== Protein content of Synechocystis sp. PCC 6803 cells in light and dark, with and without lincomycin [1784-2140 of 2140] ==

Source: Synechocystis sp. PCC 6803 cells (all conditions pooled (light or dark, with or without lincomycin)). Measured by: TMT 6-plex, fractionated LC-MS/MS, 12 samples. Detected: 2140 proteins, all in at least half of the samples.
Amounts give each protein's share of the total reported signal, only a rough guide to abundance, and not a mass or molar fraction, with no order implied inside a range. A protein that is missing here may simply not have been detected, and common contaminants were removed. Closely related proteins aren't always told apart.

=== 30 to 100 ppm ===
arsH (NADPH-dependent quinone reductase ArsH); arsI2/arsI1 (Arsenate reductase ArsI2); bioB (Biotin synthase); bioD (ATP-dependent dethiobiotin synthetase BioD); btpA (Photosystem I biogenesis protein BtpA); chlN (Light-independent protochlorophyllide reductase subunit N); cmpR (HTH-type transcriptional activator CmpR); coaE (Dephospho-CoA kinase); cobQ (Cobyric acid synthase); dnaA (Chromosomal replication initiator protein DnaA); gloB (Hydroxyacylglutathione hydrolase); hemJ (Protoporphyrinogen IX oxidase); ispD (2-C-methyl-D-erythritol 4-phosphate cytidylyltransferase); ispF (2-C-methyl-D-erythritol 2,4-cyclodiphosphate synthase); kdpA (Potassium-transporting ATPase potassium-binding subunit); lepB2 (Probable signal peptidase I-2); menC (o-succinylbenzoate synthase); menG (2-phytyl-1,4-naphtoquinone methyltransferase); miaA (tRNA dimethylallyltransferase); miaB (tRNA-2-methylthio-N(6)-dimethylallyladenosine synthase); msrA2 (Peptide methionine sulfoxide reductase MsrA 2); ndhD2 (NAD(P)H-quinone oxidoreductase chain 4-2); nth (Endonuclease III); plsY (Glycerol-3-phosphate acyltransferase); recF (DNA replication and repair protein RecF); ribF (Bifunctional riboflavin kinase/FMN adenylyltransferase); rplP (Large ribosomal subunit protein uL16); rpsO (Small ribosomal subunit protein uS15); rsmE (Ribosomal RNA small subunit methyltransferase E); ruvA (Holliday junction branch migration complex subunit RuvA).
sasA (Adaptive-response sensory kinase SasA); sll0084; sll0146 (High-affinity branched-chain amino acid transport protein BraE); sll0167 (Sll0167 protein); sll0172 (Sll0172 protein); sll0174 (Sll0174 protein); sll0195 (ATP-dependent proteinase BsgA); sll0221; sll0253 (Sll0253 protein); sll0264 (Sll0264 protein); sll0268 (Sll0268 protein); sll0272 (Sll0272 protein); sll0280 (Sll0280 protein); sll0284 (Sll0284 protein); sll0383; sll0394 (Sll0394 protein); sll0398 (Deoxyguanosinetriphosphate triphosphohydrolase-like protein); sll0400 (Uncharacterized protein sll0400); sll0405 (Sll0405 protein); sll0448 (Sll0448 protein); sll0449 (Sll0449 protein); sll0471 (Sll0471 protein); sll0507; sll0540 (Sll0540 protein); sll0544 (DNA polymerase III subunit delta); sll0563 (Sll0563 protein); sll0595 (Sll0595 protein); sll0597 (Sll0597 protein); sll0623 (Sll0623 protein); sll0647 (Sll0647 protein).
sll0704; sll0783 (Sll0783 protein); sll0829 (Uncharacterized methyltransferase sll0829); sll0860 (Sll0860 protein); sll0980 (Sll0980 protein); sll0985 (Sll0985 protein); sll1045; sll1132 (Sll1132 protein); sll1138 (Sll1138 protein); sll1150 (Sll1150 protein); sll1159 (thioredoxin-dependent peroxiredoxin); sll1161 (Adenylate cyclase); sll1182; sll1228 (Circadian input-output histidine kinase CikA); sll1231; sll1263 (Uncharacterized transporter sll1263); sll1284 (Serine esterase); sll1291 (PatA subfamily); sll1318 (Sll1318 protein); sll1353 (Circadian input-output histidine kinase CikA); sll1372 (Sll1372 protein); sll1381 (Sll1381 protein); sll1400 (Sll1400 protein); sll1439 (Sll1439 protein); sll1453; sll1462; sll1550 (Sll1550 protein); sll1573 (Sll1573 protein); sll1592 (NarL subfamily); sll1618 (Sll1618 protein).
sll1643 (5-formyltetrahydrofolate cyclo-ligase); sll1647 (Sll1647 protein); sll1658 (Sll1658 protein); sll1689; sll1723 (Sll1723 protein); sll1733; sll1737 (Tic20 family protein); sll1833; sll1872; sll1902 (Sll1902 protein); sll1915 (Sll1915 protein); sll1921 (Sll1921 protein); sll1937; sll1946 (Sll1946 protein); sll1956 (Sll1956 protein); sll1959; sll2003 (Sll2003 protein); sll5048 (Sll5048 protein); sll5081 (Sll5081 protein); sll7030 (Sll7030 protein); sll7065 (CRISPR type III-associated protein domain-containing protein); sll7066 (CRISPR type III-associated protein domain-containing protein); sll8007 (DUF5615 domain-containing protein); sll8012 (Uncharacterized protein); slr0069 (Slr0069 protein); slr0104 (Uncharacterized protein slr0104); slr0144 (Slr0144 protein); slr0152 (Serine/threonine protein kinase); slr0171; slr0197 (phospholipase D).
slr0216; slr0217 (Slr0217 protein); slr0238 (Slr0238 protein); slr0242; slr0263 (Slr0263 protein); slr0298; slr0300 (Slr0300 protein); slr0317 (Slr0317 protein); slr0329; slr0337 (Slr0337 protein); slr0345 (Slr0345 protein); slr0354 (ABC transporter); slr0358 (Slr0358 protein); slr0377 (Slr0377 protein); slr0384 (Slr0384 protein); slr0416 (Slr0416 protein); slr0445 (Slr0445 protein); slr0449 (DNR protein); slr0458 (Slr0458 protein); slr0479 (Slr0479 protein); slr0533 (histidine kinase); slr0544 (ABC transporter); slr0572 (Slr0572 protein); slr0593 (cAMP protein kinase regulatory chain); slr0630 (Slr0630 protein); slr0643 (Slr0643 protein); slr0664 (Slr0664 protein); slr0687; slr0724; slr0787 (Bifunctional NMN adenylyltransferase/Nudix hydrolase).
slr0870 (Slr0870 protein); slr0935 (Slr0935 protein); slr0953 (sucrose-phosphate phosphatase); slr0967 (Slr0967 protein); slr0985; slr1024 (Slr1024 protein); slr1032 (Slr1032 protein); slr1037 (CheY subfamily); slr1083 (Slr1083 protein); slr1094 (Slr1094 protein); slr1114 (Slr1114 protein); slr1142 (Slr1142 protein); slr1150 (Slr1150 protein); slr1167 (Uncharacterized oxidoreductase slr1167); slr1189 (Slr1189 protein); slr1194 (Slr1194 protein); slr1253 (Slr1253 protein); slr1287 (Slr1287 protein); slr1300 (Uncharacterized protein slr1300); slr1339 (Slr1339 protein); slr1343 (Slr1343 protein); slr1357 (Transposase); slr1397 (Slr1397 protein); slr1429 (Slr1429 protein); slr1440 (Slr1440 protein); slr1450 (Slr1450 protein); slr1464 (UPF0026 protein slr1464); slr1467 (Precorrin isomerase); slr1472 (Slr1472 protein); slr1474 (Slr1474 protein).
slr1492; slr1498; slr1529 (Nitrogen assimilation regulatory protein); slr1533 (Slr1533 protein); slr1562 (Probable glutaredoxin slr1562); slr1563 (Probable ketoamine kinase slr1563); slr1564; slr1566 (Slr1566 protein); slr1597 (Slr1597 protein); slr1613 (Slr1613 protein); slr1653; slr1660 (Slr1660 protein); slr1673 (Uncharacterized tRNA/rRNA methyltransferase slr1673); slr1690 (Slr1690 protein); slr1705 (Probable aspartoacylase); slr1723; slr1752 (Slr1752 protein); slr1762 (Slr1762 protein); slr1771 (Slr1771 protein); slr1798; slr1814 (Slr1814 protein); slr1840 (Uncharacterized protein slr1840); slr1856 (Anti-sigma factor antagonist); slr1861 (Slr1861 protein); slr1895 (Slr1895 protein); slr1896 (Slr1896 protein); slr1901 (ABC transporter); slr1916 (Esterase); slr1919 (Uncharacterized protein slr1919); slr2003 (Slr2003 protein).
slr2011 (Slr2011 protein); slr2041; slr2046 (Fat protein); slr2071 (Slr2071 protein); slr2082; slr2112 (Transposase); slr2127 (Slr2127 protein); slr5078 (Slr5078 protein); slr6007 (Slr6007 protein); slr6100 (Slr6100 protein); slr7041 (Slr7041 protein); smf (Protein Smf); sml0011; ssl0242 (Ssl0242 protein); ssl0511 (Ssl0511 protein); ssl0788 (Ssl0788 protein); ssl2148 (Ssl2148 protein); ssl2667 (NifU protein); ssl5039 (Uncharacterized protein); ssr1552; ssr1698 (Ssr1698 protein); ssr1853 (Ssr1853 protein); ssr2066; ssr2554 (Ssr2554 protein); ssr2755; thiO/thiG (Bifunctional protein ThiO/ThiG); trmD (tRNA (guanine-N(1)-)-methyltransferase); truA (tRNA pseudouridine synthase A); txlA (Thiol:disulfide interchange protein TxlA homolog); uppS (Isoprenyl transferase).

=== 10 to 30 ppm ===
aroK (Shikimate kinase); cbiC (Cobalt-precorrin-8 methylmutase); cimA ((R)-citramalate synthase); coaBC (Coenzyme A biosynthesis bifunctional protein CoaBC); desC (sn-1 stearoyl-lipid 9-desaturase); dnaB (Replicative DNA helicase DnaB); ggtB (Osmoprotective compounds-binding protein GgtB); glbN (Group 1 truncated hemoglobin GlbN); gmhA (Phosphoheptose isomerase); hik34 (Sensor histidine kinase Hik34); hslO (33 kDa chaperonin); kaiA (Circadian clock oscillator protein KaiA); lnt (Apolipoprotein N-acyltransferase); ndhD1 (NAD(P)H-quinone oxidoreductase chain 4-1); pstB2/pstB1 (Phosphate import ATP-binding protein PstB 2); rimP (Ribosome maturation factor RimP); rsmB (Probable ribosomal RNA small subunit methyltransferase B); sll0007 (Sll0007 protein); sll0016.
sll0095 (Uncharacterized protein sll0095); sll0269 (Sll0269 protein); sll0309 (Sll0309 protein); sll0428 (Sll0428 protein); sll0514 (Uncharacterized protein sll0514); sll0565 (Sll0565 protein); sll0646; sll0662 (Ferredoxin); sll0671; sll0691 (Sll0691 protein); sll0855 (Sll0855 protein); sll0911 (Sll0911 protein); sll0938 (Aspartate transaminase); sll1167; sll1271 (Sll1271 protein); sll1329 (Monophosphatase); sll1355 (Sll1355 protein); sll1369 (Sll1369 protein); sll1382.
sll1590 (histidine kinase); sll1598; sll1632 (Sll1632 protein); sll1704; sll5050 (Sll5050 protein); sll8002 (Sll8002 protein); sll8004 (Sll8004 protein); slr0211 (Slr0211 protein); slr0243 (Slr0243 protein); slr0257; slr0286 (Slr0286 protein); slr0351 (Slr0351 protein); slr0359 (Slr0359 protein); slr0586 (Slr0586 protein); slr0596 (Creatinine amidohydrolase); slr0598 (Slr0598 protein); slr0651 (Slr0651 protein); slr0655 (Slr0655 protein); slr0666 (Slr0666 protein).
slr0730 (Slr0730 protein); slr0816 (Slr0816 protein); slr0883; slr0887 (Slr0887 protein); slr0889 (Uncharacterized protein slr0889); slr1050 (Polyprenol-phosphate-mannose--protein mannosyltransferase); slr1079 (Slr1079 protein); slr1107 (Slr1107 protein); slr1110 (Slr1110 protein); slr1152 (Uncharacterized protein slr1152); slr1186 (Slr1186 protein); slr1209 (Slr1209 protein); slr1236 (Slr1236 protein); slr1298 (Uncharacterized protein slr1298); slr1306 (Slr1306 protein); slr1315 (Slr1315 protein); slr1376 (Slr1376 protein); slr1425 (Slr1425 protein); slr1485 (Slr1485 protein).
slr1493 (Slr1493 protein); slr1608 (Uncharacterized protein slr1608); slr1651; slr1661 (Slr1661 protein); slr1747 (Slr1747 protein); slr1776 (High affinity sulfate transporter); slr1826 (Slr1826 protein); slr1827 (Slr1827 protein); slr1875 (Uncharacterized protein slr1875); slr1907 (Slr1907 protein); slr1932 (Slr1932 protein); slr1933; slr2052 (Slr2052 protein); slr2119 (Slr2119 protein); slr2126 (Slr2126 protein); slr5054 (Slr5054 protein); slr5101 (Slr5101 protein); slr6034 (Cytidine deaminase); slr7054 (Uncharacterized protein).
slr7068 (Slr7068 protein); ssl1464 (Ssl1464 protein); ssl2559 (Ferredoxin); ssl7074 (Ssl7074 protein); ssr0102; ssr1238; ssr3122 (Uncharacterized protein ssr3122).

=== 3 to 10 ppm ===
clpS (ATP-dependent Clp protease adapter protein ClpS); ggtD (Osmoprotective compounds uptake permease protein GgtD); sll0498 (Sll0498 protein); sll0839 (Sll0839 protein); sll0925 (Uncharacterized protein sll0925); sll1764 (Sll1764 protein); slr0612 (Uncharacterized RNA pseudouridine synthase slr0612); slr0920 (Slr0920 protein); slr0992 (Putative tRNA (cytidine(34)-2'-O)-methyltransferase); slr1414 (histidine kinase); slr2042 (Uncharacterized protein slr2042); slr9102; ssr1391 (Ssr1391 protein).

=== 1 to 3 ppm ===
hliD (High light-inducible protein HliD); slr0654 (Slr0654 protein).